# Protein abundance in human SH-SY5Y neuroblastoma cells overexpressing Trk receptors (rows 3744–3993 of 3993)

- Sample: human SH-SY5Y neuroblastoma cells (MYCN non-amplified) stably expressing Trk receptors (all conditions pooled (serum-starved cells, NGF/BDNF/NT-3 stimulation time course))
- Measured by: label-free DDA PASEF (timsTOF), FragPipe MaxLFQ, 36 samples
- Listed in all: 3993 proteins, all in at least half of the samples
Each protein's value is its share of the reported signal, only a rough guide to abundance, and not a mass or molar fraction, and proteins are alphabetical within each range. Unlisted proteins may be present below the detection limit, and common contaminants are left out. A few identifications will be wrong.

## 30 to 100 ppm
- ATAD2 – ATPase family AAA domain-containing protein 2
- CCDC22 – Coiled-coil domain-containing protein 22
- CEP126 – Centrosomal protein of 126 kDa
- CEP44 – Centrosomal protein of 44 kDa
- CLK3 – Dual specificity protein kinase CLK3
- CLPTM1L – Lipid scramblase CLPTM1L
- LRP1 – Prolow-density lipoprotein receptor-related protein 1
- MED24 – Mediator of RNA polymerase II transcription subunit 24
- NCAPD3 – Condensin-2 complex subunit D3
- PARN – Poly(A)-specific ribonuclease PARN
- PPP2R2D – Serine/threonine-protein phosphatase 2A 55 kDa regulatory subunit B delta isoform
- RBM45 – RNA-binding protein 45
- RRAGA – Ras-related GTP-binding protein A
- SMARCD3 – SWI/SNF-related matrix-associated actin-dependent regulator of chromatin subfamily D member 3
- SPEN – Msx2-interacting protein
- UBN2 – Ubinuclein-2

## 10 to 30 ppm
- ACBD5 – Acyl-CoA-binding domain-containing protein 5
- ACTR3B – Actin-related protein 3B
- ADAM10 – Disintegrin and metalloproteinase domain-containing protein 10
- AFG2B – ATPase family gene 2 protein homolog B
- AHDC1 – Transcription factor Gibbin
- AK4 – Adenylate kinase 4, mitochondrial
- ALDH6A1 – Methylmalonate-semialdehyde/malonate-semialdehyde dehydrogenase [acylating], mitochondrial
- ANAPC5 – Anaphase-promoting complex subunit 5
- ANGEL2 – Protein angel homolog 2
- ANKIB1 – Ankyrin repeat and IBR domain-containing protein 1
- ANKS1A – Ankyrin repeat and SAM domain-containing protein 1A
- APLP2 – Amyloid beta precursor like protein 2
- ARIH1 – E3 ubiquitin-protein ligase ARIH1
- ARLN – Sarcoplasmic/endoplasmic reticulum calcium ATPase regulator ARLN
- ARMCX2 – Armadillo repeat-containing X-linked protein 2
- ARRB2 – Beta-arrestin-2
- ASAP1 – Arf-GAP with SH3 domain, ANK repeat and PH domain-containing protein 1
- ASCC2 – Activating signal cointegrator 1 complex subunit 2
- ASPH – Aspartyl/asparaginyl beta-hydroxylase
- ATP5ME – ATP synthase F(0) complex subunit e, mitochondrial
- ATRIP – ATR-interacting protein
- BAZ2A – Bromodomain adjacent to zinc finger domain protein 2A
- BCORL1 – BCL-6 corepressor-like protein 1
- BPNT2 – Golgi-resident adenosine 3',5'-bisphosphate 3'-phosphatase
- BSN – Protein bassoon
- C19orf53 – Leydig cell tumor 10 kDa protein homolog
- C2orf49 – Ashwin
- CAP2 – Adenylyl cyclase-associated protein 2
- CAPN5 – Calpain-5
- CDC42EP4 – Cdc42 effector protein 4
- CDCA5 – Sororin
- CEP131 – Centrosomal protein of 131 kDa
- CEP85 – Centrosomal protein of 85 kDa
- CERT1 – Ceramide transfer protein
- CHCHD4 – Mitochondrial intermembrane space import and assembly protein 40
- CIZ1 – Cip1-interacting zinc finger protein
- COG2 – Conserved oligomeric Golgi complex subunit 2
- COQ5 – 2-methoxy-6-polyprenyl-1,4-benzoquinol methylase, mitochondrial
- CUTC – Copper homeostasis protein cutC homolog
- CYP20A1 – Cytochrome P450 20A1
- DCAF8 – DDB1- and CUL4-associated factor 8
- DEGS1 – Sphingolipid delta(4)-desaturase DES1
- DIAPH2 – Protein diaphanous homolog 2
- DUSP12 – Dual specificity protein phosphatase 12
- EHBP1 – EH domain-binding protein 1
- EHBP1L1 – EH domain-binding protein 1-like protein 1
- EMC1 – ER membrane protein complex subunit 1
- EPHB4 – Ephrin type-B receptor 4
- ERAL1 – GTPase Era, mitochondrial
- ETHE1 – Persulfide dioxygenase ETHE1, mitochondrial
- FAM234A – Protein FAM234A
- FAM76B – Protein FAM76B
- FASTKD5 – FAST kinase domain-containing protein 5, mitochondrial
- FBXO28 – F-box only protein 28
- GNA14 – Guanine nucleotide-binding protein subunit alpha-14
- GNAI1 – Guanine nucleotide-binding protein G(i) subunit alpha-1
- GNPAT – Dihydroxyacetone phosphate acyltransferase
- GOLGA4 – Golgin subfamily A member 4
- GOPC – Golgi-associated PDZ and coiled-coil motif-containing protein
- GPATCH11 – G patch domain-containing protein 11
- GPATCH8 – G patch domain-containing protein 8
- GPD1L – Glycerol-3-phosphate dehydrogenase 1-like protein
- GPX4 – Phospholipid hydroperoxide glutathione peroxidase GPX4
- GUSB – Beta-glucuronidase
- H2BK1 – Histone H2B type 2-K1
- H3C15 – Histone H3.2
- HAND1 – Heart- and neural crest derivatives-expressed protein 1
- HDAC4 – Histone deacetylase 4
- HEATR6 – HEAT repeat-containing protein 6
- HOOK1 – Protein Hook homolog 1
- HS2ST1 – Heparan sulfate 2-O-sulfotransferase 1
- IL17RD – Interleukin-17 receptor D
- INTS9 – Integrator complex subunit 9
- IPO8 – Importin-8
- ISLR2 – Immunoglobulin superfamily containing leucine-rich repeat protein 2
- ITSN1 – Intersectin-1
- JMJD6 – Bifunctional arginine demethylase and lysyl-hydroxylase JMJD6
- KIF11 – Kinesin-like protein KIF11
- KIF20A – Kinesin-like protein KIF20A
- KMT2A – Histone-lysine N-methyltransferase 2A
- LAGE3 – EKC/KEOPS complex subunit LAGE3
- LCMT2 – tRNA wybutosine-synthesizing protein 4
- LSAMP – Limbic system-associated membrane protein
- MAB21L2 – Protein mab-21-like 2
- MAPT – Microtubule-associated protein tau
- MARK1 – Serine/threonine-protein kinase MARK1
- MCRS1 – Microspherule protein 1
- MEAF6 – Chromatin modification-related protein MEAF6
- MED12 – Mediator of RNA polymerase II transcription subunit 12
- MED16 – Mediator of RNA polymerase II transcription subunit 16
- METTL14 – N(6)-adenosine-methyltransferase non-catalytic subunit METTL14
- MFF – Mitochondrial fission factor
- MICAL1 – [F-actin]-monooxygenase MICAL1
- MMAB – Corrinoid adenosyltransferase MMAB
- MNAT1 – CDK-activating kinase assembly factor MAT1
- MORC3 – MORC family CW-type zinc finger protein 3
- MRM1 – rRNA methyltransferase 1, mitochondrial
- MRM3 – rRNA methyltransferase 3, mitochondrial
- MRPL10 – Large ribosomal subunit protein uL10m
- MRPL2 – Large ribosomal subunit protein uL2m
- MRPL51 – Large ribosomal subunit protein mL51
- MRTFB – Myocardin-related transcription factor B
- MTFR1L – Mitochondrial fission regulator 1-like
- MTMR9 – Myotubularin-related protein 9
- MXRA8 – Matrix remodeling-associated protein 8
- N4BP2 – NEDD4-binding protein 2
- NACC1 – Nucleus accumbens-associated protein 1
- NAP1L5 – Nucleosome assembly protein 1-like 5
- NARF – Nuclear prelamin A recognition factor
- NBAS – NBAS subunit of NRZ tethering complex
- NBEA – Neurobeachin
- NCOR1 – Nuclear receptor corepressor 1
- NDUFAF4 – NADH dehydrogenase [ubiquinone] 1 alpha subcomplex assembly factor 4
- NDUFAF7 – Protein arginine methyltransferase NDUFAF7, mitochondrial
- NF1 – Neurofibromin
- NFKB2 – Nuclear factor NF-kappa-B p100 subunit
- NFRKB – Nuclear factor related to kappa-B-binding protein
- NMNAT1 – Nicotinamide/nicotinic acid mononucleotide adenylyltransferase 1
- NOB1 – RNA-binding protein NOB1
- NOL11 – Nucleolar protein 11
- NR2C2AP – Nuclear receptor 2C2-associated protein
- NSD3 – Histone-lysine N-methyltransferase NSD3
- NSL1 – Kinetochore-associated protein NSL1 homolog
- NSMCE4A – Non-structural maintenance of chromosomes element 4 homolog A
- NSUN4 – 5-cytosine rRNA methyltransferase NSUN4
- NUMBL – Numb-like protein
- NUP58 – Nucleoporin p58/p45
- OSBPL1A – Oxysterol-binding protein-related protein 1
- PBK – Lymphokine-activated killer T-cell-originated protein kinase
- PBX3 – Pre-B-cell leukemia transcription factor 3
- PCYT1A – Choline-phosphate cytidylyltransferase A
- PDCL – Phosducin-like protein
- PDXDC1 – Pyridoxal-dependent decarboxylase domain-containing protein 1
- PDZRN3 – E3 ubiquitin-protein ligase PDZRN3
- PHF21A – PHD finger protein 21A
- PINX1 – PIN2/TERF1-interacting telomerase inhibitor 1
- PJA2 – E3 ubiquitin-protein ligase Praja-2
- POLR1F – DNA-directed RNA polymerase I subunit RPA43
- POLR2M – DNA-directed RNA polymerase II subunit GRINL1A
- POLR3B – DNA-directed RNA polymerase III subunit RPC2
- POLR3H – DNA-directed RNA polymerase III subunit RPC8
- POMT1 – Protein O-mannosyl-transferase 1
- PPFIA1 – Liprin-alpha-1
- PPIL2 – RING-type E3 ubiquitin-protein ligase PPIL2
- PPP1R12C – Protein phosphatase 1 regulatory subunit 12C
- PPP4R1 – Serine/threonine-protein phosphatase 4 regulatory subunit 1
- PRIM1 – DNA primase small subunit
- PRKG1 – cGMP-dependent protein kinase 1
- PRORP – Mitochondrial ribonuclease P catalytic subunit
- PRR3 – Proline-rich protein 3
- PRUNE1 – Exopolyphosphatase PRUNE1
- PXN – Paxillin
- Q6ZSR9 – Uncharacterized protein FLJ45252
- R3HCC1L – Coiled-coil domain-containing protein R3HCC1L
- RAD18 – E3 ubiquitin-protein ligase RAD18
- RAPH1 – Ras-associated and pleckstrin homology domains-containing protein 1
- RASAL2 – Ras GTPase-activating protein nGAP
- RDH13 – Retinol dehydrogenase 13
- RELL1 – RELT-like protein 1
- RFXAP – Regulatory factor X-associated protein
- RLIG1 – RNA ligase 1
- RNF114 – E3 ubiquitin-protein ligase RNF114
- RNF25 – E3 ubiquitin-protein ligase RNF25
- RPS6KA6 – Ribosomal protein S6 kinase alpha-6
- RSBN1 – Lysine-specific demethylase 9
- RSRC1 – Serine/Arginine-related protein 53
- SAMD4B – Protein Smaug homolog 2
- SCG3 – Secretogranin-3
- SENP3 – Sentrin-specific protease 3
- SEPTIN10 – Septin-10
- SEPTIN8 – Septin-8
- SGF29 – SAGA-associated factor 29
- SGTB – Small glutamine-rich tetratricopeptide repeat-containing protein beta
- SH3PXD2A – SH3 and PX domain-containing protein 2A
- SIPA1L1 – Signal-induced proliferation-associated 1-like protein 1
- SKIC3 – Superkiller complex protein 3
- SNAP29 – Synaptosomal-associated protein 29
- SOD2 – Superoxide dismutase [Mn], mitochondrial
- SPATS2 – Spermatogenesis-associated serine-rich protein 2
- SPECC1L – Cytospin-A
- STK3 – Serine/threonine-protein kinase 3
- STRN4 – Striatin-4
- STX16 – Syntaxin-16
- STX17 – Syntaxin-17
- SVIL – Supervillin
- TAOK1 – Serine/threonine-protein kinase TAO1
- TARBP2 – RISC-loading complex subunit TARBP2
- TCF12 – Transcription factor 12
- TERF2 – Telomeric repeat-binding factor 2
- THAP11 – THAP domain-containing protein 11
- THNSL1 – Threonine synthase-like 1
- TMEM245 – Transmembrane protein 245
- TOE1 – Target of EGR1 protein 1
- TONSL – Tonsoku-like protein
- TRIM65 – E3 ubiquitin-protein ligase TRIM65
- TSPAN6 – Tetraspanin-6
- TTC5 – Tetratricopeptide repeat protein 5
- TUBB1 – Tubulin beta-1 chain
- UBR3 – E3 ubiquitin-protein ligase UBR3
- UBXN4 – UBX domain-containing protein 4
- USP13 – Ubiquitin carboxyl-terminal hydrolase 13
- USP4 – Ubiquitin carboxyl-terminal hydrolase 4
- USP9Y – Ubiquitin carboxyl-terminal hydrolase 9Y
- VPS37B – Vacuolar protein sorting-associated protein 37B
- WDR11 – WD repeat-containing protein 11
- XRCC4 – DNA repair protein XRCC4
- XRN1 – 5'-3' exoribonuclease 1
- YBX2 – Y-box-binding protein 2
- ZC3H8 – Zinc finger CCCH domain-containing protein 8
- ZFHX4 – Zinc finger homeobox protein 4
- ZNF516 – Zinc finger protein 516
- ZNF592 – Zinc finger protein 592
- ZNF598 – E3 ubiquitin-protein ligase ZNF598
- ZSCAN12 – Zinc finger and SCAN domain-containing protein 12

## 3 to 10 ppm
- ANKHD1 – Ankyrin repeat and KH domain-containing protein 1
- CRTC2 – CREB-regulated transcription coactivator 2
- DCAF10 – DDB1- and CUL4-associated factor 10
- DNAJC17 – DnaJ homolog subfamily C member 17
- DOCK1 – Dedicator of cytokinesis protein 1
- EPC1 – Enhancer of polycomb homolog 1
- FRS2 – Fibroblast growth factor receptor substrate 2
- GCC2 – GRIP and coiled-coil domain-containing protein 2
- MCU – Calcium uniporter protein, mitochondrial
- PBX1 – Pre-B-cell leukemia transcription factor 1
- PCLAF – PCNA-associated factor
- PRR36 – Proline-rich protein 36
- SPAG5 – Sperm-associated antigen 5
- TAF5 – Transcription initiation factor TFIID subunit 5
- TECPR1 – Tectonin beta-propeller repeat-containing protein 1
- TENT4B – Terminal nucleotidyltransferase 4B
- THADA – tRNA (32-2'-O)-methyltransferase regulator THADA
- TYW1 – S-adenosyl-L-methionine-dependent tRNA 4-demethylwyosine synthase TYW1
- XPO6 – Exportin-6
- ZC3H7A – Zinc finger CCCH domain-containing protein 7A